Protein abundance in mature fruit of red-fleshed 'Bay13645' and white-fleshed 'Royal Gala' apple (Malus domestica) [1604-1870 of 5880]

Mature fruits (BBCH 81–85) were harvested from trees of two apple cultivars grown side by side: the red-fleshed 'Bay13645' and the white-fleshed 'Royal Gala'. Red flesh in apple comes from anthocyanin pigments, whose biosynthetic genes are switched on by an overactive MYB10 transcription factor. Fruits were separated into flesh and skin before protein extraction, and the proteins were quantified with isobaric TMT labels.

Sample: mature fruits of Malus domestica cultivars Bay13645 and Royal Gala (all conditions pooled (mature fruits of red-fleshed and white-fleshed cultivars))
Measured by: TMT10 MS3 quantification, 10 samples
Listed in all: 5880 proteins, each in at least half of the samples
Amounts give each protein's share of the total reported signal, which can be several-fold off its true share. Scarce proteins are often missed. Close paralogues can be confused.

DVH24_016736 – NAD(P)H-hydrate epimerase — 0.012%
DVH24_018005 – Protein phosphatase 1 regulatory subunit pprA — 0.011%
DVH24_006711 – Large ribosomal subunit protein uL6 N-terminal domain-containing protein — 0.011%
DVH24_022224 – ABC-type xenobiotic transporter — 0.011%
DVH24_017375 – ACT domain-containing protein — 0.011%
DVH24_008988 – Peptidase S49 domain-containing protein — 0.011%
DVH24_032428 – Uncharacterized protein — 0.011%
DVH24_037488 – t-SNARE coiled-coil homology domain-containing protein — 0.011%
DVH24_002660 – UspA domain-containing protein — 0.011%
DVH24_038596 – Tropinone reductase I — 0.011%
DVH24_000106 – Phospholipase D — 0.011%
DVH24_000768 – sucrose-phosphate synthase — 0.011%
DVH24_008780 – Uncharacterized protein — 0.011%
DVH24_030814 – Protein kinase domain-containing protein — 0.011%
DVH24_010068 – Expansin-like A2 — 0.011%
DVH24_029163 – heme oxygenase (biliverdin-producing) — 0.011%
DVH24_034949 – AB hydrolase-1 domain-containing protein — 0.011%
DVH24_007662 – Nitrate transporter 1/peptide transporter family protein — 0.011%
DVH24_028384 – glucan endo-1,3-beta-D-glucosidase — 0.011%
DVH24_031243 – H(+)-exporting diphosphatase — 0.011%
DVH24_038765 – Mitogen-activated protein kinase — 0.011%
DVH24_037995 – RuBisCO large subunit-binding protein subunit beta, chloroplastic — 0.011%
DVH24_030513 – ATP phosphoribosyltransferase — 0.011%
DVH24_036022 – EF-hand domain-containing protein — 0.011%
DVH24_014938 – Protein kinase domain-containing protein — 0.011%
DVH24_027053 – Methylcrotonoyl-CoA carboxylase subunit alpha, mitochondrial — 0.011%
DVH24_034530 – 26S proteasome regulatory subunit RPN10 — 0.011%
TDC3 – Tryptophan decarboxylase 3 — 0.011%
DVH24_037934 – fructose-bisphosphatase — 0.011%
DVH24_008376 – Dolichol-phosphate mannosyltransferase subunit 1 — 0.011%
DVH24_016233 – glutathione transferase — 0.011%
DVH24_007617 – alpha,alpha-trehalose-phosphate synthase (UDP-forming) — 0.011%
DVH24_042584 – Glycosyl hydrolase family 13 catalytic domain-containing protein — 0.011%
DVH24_012364 – SWIM-type domain-containing protein — 0.011%
DVH24_026110 – Anion-transporting ATPase-like domain-containing protein — 0.011%
DVH24_030339 – Methyltransferase type 11 domain-containing protein — 0.011%
DVH24_042343 – phenylalanine--tRNA ligase — 0.011%
TAT3 – Tyrosine aminotransferase 3 — 0.011%
DVH24_036781 – RING-type domain-containing protein — 0.011%
DVH24_001749 – Protein kinase domain-containing protein — 0.011%
DVH24_015387 – AT-hook motif nuclear-localized protein — 0.011%
DVH24_013009 – Histidine kinase/HSP90-like ATPase domain-containing protein — 0.011%
DVH24_009162 – dihydropyrimidine dehydrogenase (NADP(+)) — 0.011%
DVH24_007539 – 10 kDa chaperonin — 0.011%
DVH24_041036 – Mannosyl-oligosaccharide glucosidase — 0.011%
DVH24_008873 – malate dehydrogenase — 0.011%
DVH24_000671 – glucan endo-1,3-beta-D-glucosidase — 0.011%
DVH24_025191 – Diadenosine tetraphosphate synthetase — 0.011%
DVH24_029717 – L-ascorbate peroxidase — 0.011%
DVH24_026637 – fructose-bisphosphatase — 0.011%
DVH24_022187 – Coatomer alpha subunit C-terminal domain-containing protein — 0.011%
DVH24_016599 – aspartate carbamoyltransferase — 0.011%
DVH24_008227 – Pectate lyase superfamily protein domain-containing protein — 0.011%
DVH24_014245 – Phospholipid/glycerol acyltransferase domain-containing protein — 0.011%
S5VRK5 – Squalene synthase — 0.011%
DVH24_015232 – Branched-chain-amino-acid aminotransferase-like protein 1 — 0.011%
DVH24_012024 – Uncharacterized protein — 0.011%
DVH24_022882 – Peroxidase — 0.011%
DVH24_028774 – Dolichyl-diphosphooligosaccharide--protein glycosyltransferase subunit 2 — 0.011%
DVH24_011216 – SIT4 phosphatase-associated family protein — 0.011%
DVH24_025001 – Large ribosomal subunit protein uL6 alpha-beta domain-containing protein — 0.011%
DVH24_039261 – Phospho-2-dehydro-3-deoxyheptonate aldolase — 0.011%
DVH24_009919 – EF-hand domain-containing protein — 0.011%
DVH24_013763 – EF-hand domain-containing protein — 0.011%
DVH24_024772 – procollagen-proline 4-dioxygenase — 0.011%
DVH24_039207 – beta-glucosidase — 0.011%
DVH24_027894 – glutathione transferase — 0.011%
DVH24_008747 – Aldehyde dehydrogenase domain-containing protein — 0.011%
DVH24_026620 – Uncoupling protein — 0.011%
DVH24_029499 – KH type-2 domain-containing protein — 0.011%
DVH24_023661 – CYTH domain-containing protein — 0.011%
DVH24_017020 – Dolichyl-diphosphooligosaccharide--protein glycosyltransferase subunit 3B — 0.011%
DVH24_035927 – Uncharacterized protein — 0.011%
DVH24_042222 – Kinesin motor domain-containing protein — 0.011%
DVH24_025782 – Large ribosomal subunit protein uL3c — 0.011%
SPS – Sucrose-phosphate synthase — 0.011%
Adh1-1 – alcohol dehydrogenase — 0.011%
DVH24_000905 – Importin N-terminal domain-containing protein — 0.011%
DVH24_020192 – Inositol-pentakisphosphate 2-kinase — 0.011%
DVH24_040766 – Tetratricopeptide repeat protein 38 — 0.011%
DVH24_035702 – Arf-GAP domain-containing protein — 0.011%
DVH24_028334 – Ubiquitin receptor RAD23 — 0.011%
DVH24_033229 – NAD-dependent epimerase/dehydratase domain-containing protein — 0.011%
DVH24_008083 – Peptidase M1 leukotriene A4 hydrolase/aminopeptidase C-terminal domain-containing protein — 0.011%
DVH24_025820 – Malic enzyme — 0.011%
DVH24_028723 – RRM domain-containing protein — 0.011%
DVH24_040369 – ABC transporter domain-containing protein — 0.011%
DVH24_028165 – Uncharacterized protein — 0.01%
DVH24_008411 – Ribonuclease — 0.01%
DVH24_019246 – 40S ribosomal protein S17 — 0.01%
DVH24_008816 – Plasma membrane ATPase — 0.01%
DVH24_007924 – RmlD-like substrate binding domain-containing protein — 0.01%
DVH24_004551 – GST N-terminal domain-containing protein — 0.01%
DVH24_031559 – Translocon-associated protein subunit beta — 0.01%
DVH24_036001 – proline--tRNA ligase — 0.01%
DVH24_002601 – CP12 domain-containing protein — 0.01%
DVH24_002553 – Uncharacterized protein — 0.01%
DVH24_025962 – MSP domain-containing protein — 0.01%
DVH24_011983 – 60S acidic ribosomal protein P1 — 0.01%
DVH24_011221 – Cationic amino acid transporter C-terminal domain-containing protein — 0.01%
DVH24_003153 – 3-deoxy-manno-octulosonate cytidylyltransferase — 0.01%
DVH24_025484 – Lipoamide acyltransferase component of branched-chain alpha-keto acid dehydrogenase complex, mitochondrial — 0.01%
DVH24_005594 – FAD/NAD(P)-binding domain-containing protein — 0.01%
DVH24_000897 – Eukaryotic translation initiation factor 3 subunit H — 0.01%
DVH24_003385 – Ig-like domain-containing protein — 0.01%
DVH24_004054 – Calponin-homology (CH) domain-containing protein — 0.01%
DVH24_038224 – Fe2OG dioxygenase domain-containing protein — 0.01%
DVH24_011515 – Vesicle-fusing ATPase — 0.01%
DVH24_021060 – DUF642 domain-containing protein — 0.01%
DVH24_040478 – Phosphatase PP2A regulatory subunit A/Splicing factor 3B subunit 1-like HEAT repeat domain-containing protein — 0.01%
DVH24_022034 – MOSC domain-containing protein — 0.01%
DVH24_032347 – WRKY domain-containing protein — 0.01%
DVH24_005549 – PCI domain-containing protein — 0.01%
DVH24_038213 – MPN domain-containing protein — 0.01%
DVH24_003039 – phosphoenolpyruvate carboxylase — 0.01%
DVH24_012008 – Aldehyde dehydrogenase domain-containing protein — 0.01%
DVH24_008340 – Uncharacterized protein — 0.01%
DVH24_017400 – Protein kinase domain-containing protein — 0.01%
DVH24_036289 – ATP-grasp domain-containing protein — 0.01%
DVH24_036251 – Ferritin — 0.01%
M9T9I8 – Enoyl-ACP reductase — 0.01%
DVH24_012947 – Purple acid phosphatase — 0.01%
DVH24_015391 – Peptidyl-prolyl cis-trans isomerase — 0.01%
AMADH2 – Aminoaldehyde dehydrogenase 2, peroxisomal — 0.01%
DVH24_004615 – J domain-containing protein — 0.01%
DVH24_013253 – ATP-dependent (S)-NAD(P)H-hydrate dehydratase — 0.01%
DVH24_031730 – Altered inheritance of mitochondria protein 32 — 0.01%
DVH24_021971 – peroxidase — 0.01%
DVH24_029094 – Uncharacterized protein — 0.01%
DVH24_012765 – Transmembrane 9 superfamily member — 0.01%
DVH24_001185 – Methylglutaconyl-CoA hydratase — 0.01%
PRFP – Light harvesting complex photosystem II — 0.01%
FKBP12 – peptidylprolyl isomerase — 0.01%
DVH24_011570 – Tyrosinase copper-binding domain-containing protein — 0.01%
DVH24_005289 – Uncharacterized protein — 0.01%
DVH24_038459 – NADH:ubiquinone reductase (non-electrogenic) — 0.01%
DVH24_033112 – leucine--tRNA ligase — 0.01%
DVH24_017331 – Dihydroorotate dehydrogenase (quinone), mitochondrial — 0.01%
DVH24_020245 – Uncharacterized protein — 0.01%
DVH24_002659 – RRM domain-containing protein — 0.01%
DVH24_032070 – UBR-type domain-containing protein — 0.01%
DVH24_036760 – PITH domain-containing protein — 0.01%
DVH24_009259 – Neprosin domain-containing protein — 0.01%
DVH24_016377 – thiamine phosphate synthase — 0.01%
DVH24_004519 – UDP-glucuronate decarboxylase — 0.01%
DVH24_027017 – C2 domain-containing protein — 0.01%
DVH24_017421 – SH3 domain-containing protein — 0.01%
DVH24_040346 – DNA 3-5 helicase — 0.01%
DVH24_028254 – UspA domain-containing protein — 0.01%
DVH24_035343 – Transmembrane protein — 0.01%
DVH24_030939 – Protein-lysine N-methyltransferase DVH24_030939 — 0.01%
DVH24_015213 – serine--tRNA ligase — 0.01%
DVH24_036466 – Uncharacterized protein — 0.01%
DVH24_033682 – Uncharacterized protein — 0.01%
DVH24_014752 – J domain-containing protein — 0.01%
DVH24_023502 – Prostaglandin E synthase 2 — 0.01%
DVH24_031810 – RNase H type-1 domain-containing protein — 0.01%
DVH24_014161 – PCI domain-containing protein — 0.0099%
DVH24_032147 – 14-3-3 domain-containing protein — 0.0099%
DVH24_001226 – Ribosomal protein L15 — 0.0099%
DVH24_002334 – FGGY carbohydrate kinase domain-containing protein — 0.0099%
DVH24_008892 – J domain-containing protein — 0.0099%
DVH24_030058 – EF-hand domain-containing protein — 0.0099%
DVH24_033393 – Cytochrome c domain-containing protein — 0.0099%
DVH24_006147 – UDP-arabinopyranose mutase — 0.0099%
DVH24_035569 – Protoporphyrinogen oxidase — 0.0099%
DVH24_001499 – RRM domain-containing protein — 0.0099%
DVH24_005968 – Elongation factor 1-alpha — 0.0098%
DVH24_021889 – Sulfurtransferase — 0.0098%
DVH24_023709 – glycerophosphodiester phosphodiesterase — 0.0098%
DVH24_018438 – Aconitate hydratase — 0.0098%
DVH24_037555 – Protein EXORDIUM-like 2 — 0.0098%
DVH24_004983 – Thioredoxin reductase — 0.0098%
DVH24_027346 – small monomeric GTPase — 0.0098%
DVH24_027324 – Peptidase S9 prolyl oligopeptidase catalytic domain-containing protein — 0.0098%
DVH24_020589 – NADH dehydrogenase [ubiquinone] iron-sulfur protein 4, mitochondrial — 0.0098%
DVH24_020275 – Allene oxide synthase — 0.0098%
DVH24_031654 – Glucose-6-phosphate 1-dehydrogenase — 0.0098%
DVH24_035841 – Fe2OG dioxygenase domain-containing protein — 0.0097%
DVH24_029055 – Tr-type G domain-containing protein — 0.0097%
DVH24_021910 – Glyceraldehyde-3-phosphate dehydrogenase — 0.0097%
DVH24_018943 – NADPH--cytochrome P450 reductase — 0.0097%
DVH24_028011 – O-fucosyltransferase family protein — 0.0097%
DVH24_000182 – Ig-like domain-containing protein — 0.0097%
DVH24_008370 – Fe2OG dioxygenase domain-containing protein — 0.0097%
DVH24_033670 – alpha-glucan, water dikinase — 0.0097%
DVH24_007154 – PPIase cyclophilin-type domain-containing protein — 0.0097%
DVH24_027030 – MPBQ/MBSQ family SAM-binding methyltransferase profile domain-containing protein — 0.0097%
DVH24_040184 – Leucine-rich repeat-containing N-terminal plant-type domain-containing protein — 0.0097%
DVH24_031985 – Saccharopine dehydrogenase NADP binding domain-containing protein — 0.0096%
DVH24_003627 – Thioredoxin domain-containing protein — 0.0096%
DVH24_011387 – Trehalose-6-phosphate synthase — 0.0096%
DVH24_037359 – HAUS augmin-like complex subunit 6 N-terminal domain-containing protein — 0.0096%
DVH24_024785 – Sec-independent protein translocase protein TATB, chloroplastic — 0.0096%
DVH24_020344 – DUF1350 domain-containing protein — 0.0096%
DVH24_028019 – Epithiospecifier protein — 0.0096%
DVH24_038008 – Mitochondrial dicarboxylate/tricarboxylate transporter DTC — 0.0096%
DVH24_012346 – Tocopherol cyclase — 0.0095%
DVH24_007674 – UBX domain-containing protein — 0.0095%
DVH24_029335 – SKI-interacting protein SKIP SNW domain-containing protein — 0.0095%
DVH24_031346 – Glutaredoxin domain-containing protein — 0.0095%
DVH24_004565 – SANT domain-containing protein — 0.0095%
DVH24_029770 – GYF domain-containing protein — 0.0095%
DVH24_016414 – GOLD domain-containing protein — 0.0095%
DVH24_037399 – Uncharacterized protein — 0.0095%
DVH24_012380 – Malic enzyme — 0.0095%
DVH24_005994 – Tetraspanin-3-like — 0.0095%
DVH24_032343 – dihydrolipoyllysine-residue succinyltransferase — 0.0095%
DVH24_005055 – 1-acylglycerol-3-phosphate O-acyltransferase — 0.0095%
DVH24_020750 – Succinate dehydrogenase subunit 5, mitochondrial — 0.0095%
COQ6 – Ubiquinone biosynthesis monooxygenase COQ6, mitochondrial — 0.0095%
DVH24_010849 – Nucleolar complex-associated protein 3 N-terminal domain-containing protein — 0.0095%
DVH24_042734 – YbaK/aminoacyl-tRNA synthetase-associated domain-containing protein — 0.0095%
DVH24_004498 – Uncharacterized protein — 0.0094%
DVH24_039770 – adenylate kinase — 0.0094%
DVH24_028974 – Nas2 N-terminal domain-containing protein — 0.0094%
DVH24_020205 – ornithine carbamoyltransferase — 0.0094%
DVH24_022492 – J domain-containing protein — 0.0094%
DVH24_013770 – STI1 domain-containing protein — 0.0094%
DVH24_037069 – non-specific serine/threonine protein kinase — 0.0094%
DVH24_025744 – glutathione transferase — 0.0094%
DVH24_033446 – Serine hydroxymethyltransferase — 0.0094%
DVH24_038057 – Dirigent protein — 0.0094%
DVH24_035693 – Mitochondrial carnitine/acylcarnitine carrier-like protein — 0.0094%
DVH24_033952 – Acyl-coenzyme A oxidase — 0.0094%
DVH24_042053 – formate--tetrahydrofolate ligase — 0.0093%
DVH24_042537 – 14-3-3 domain-containing protein — 0.0093%
DVH24_017649 – Transmembrane 9 superfamily member — 0.0093%
DVH24_010452 – AAA+ ATPase domain-containing protein — 0.0093%
DVH24_002303 – Diacylglycerol kinase — 0.0093%
DVH24_016734 – GRAM domain-containing protein — 0.0093%
DVH24_038137 – JmjC domain-containing protein — 0.0093%
Q5I6M4 – NAD-dependent sorbitol dehydrogenase — 0.0093%
psaA – Photosystem I P700 chlorophyll a apoprotein A1 — 0.0093%
DVH24_036740 – Cysteine synthase — 0.0093%
DVH24_027873 – Conserved oligomeric Golgi complex subunit 5 — 0.0093%
DVH24_031073 – Acyl-coenzyme A oxidase — 0.0093%
DVH24_003712 – Uncharacterized protein — 0.0092%
DVH24_029581 – Conserved oligomeric Golgi complex subunit 3 — 0.0092%
DVH24_014554 – C2 domain-containing protein — 0.0092%
DVH24_035761 – Haloacid dehalogenase-like hydrolase domain-containing protein Sgpp — 0.0092%
DVH24_026825 – Arginine biosynthesis bifunctional protein ArgJ, chloroplastic — 0.0092%
DVH24_042771 – Alpha-L-fucosidase — 0.0092%
DVH24_003742 – EF-hand domain-containing protein — 0.0092%
DVH24_025482 – AB hydrolase-1 domain-containing protein — 0.0092%
DVH24_009145 – DOD-type homing endonuclease domain-containing protein — 0.0092%
DVH24_037336 – PROP1-like PPR domain-containing protein — 0.0092%
DVH24_010594 – Structural maintenance of chromosomes protein — 0.0092%
XET01 – Xyloglucan endotransglucosylase/hydrolase — 0.0092%
DVH24_008809 – Glucose/Sorbosone dehydrogenase domain-containing protein — 0.0092%
DVH24_002216 – MHD domain-containing protein — 0.0092%
DVH24_031429 – Translation machinery associated TMA7 — 0.0092%
DVH24_023483 – Glutamine synthetase — 0.0092%
DVH24_016549 – Charged multivesicular body protein 5 — 0.0092%
DVH24_005553 – Succinate dehydrogenase subunit 6, mitochondrial — 0.0092%
DVH24_028121 – Small ubiquitin-related modifier — 0.0092%
DVH24_012726 – 3-ketoacyl-CoA synthase — 0.0092%
VSP – Vesicle transport V-snare protein — 0.0091%
DVH24_020881 – BURP domain-containing protein — 0.0091%
DVH24_008408 – Inositol polyphosphate multikinase — 0.0091%
DVH24_003395 – RRM domain-containing protein — 0.0091%
DVH24_032344 – Endoplasmic reticulum transmembrane protein — 0.0091%
DVH24_033414 – Tubulin alpha chain — 0.0091%
DVH24_003666 – Uncharacterized protein — 0.0091%
DVH24_022286 – AAA+ ATPase domain-containing protein — 0.0091%
DVH24_033921 – Large ribosomal subunit protein uL23m — 0.0091%
DVH24_003031 – Uroporphyrinogen decarboxylase — 0.0091%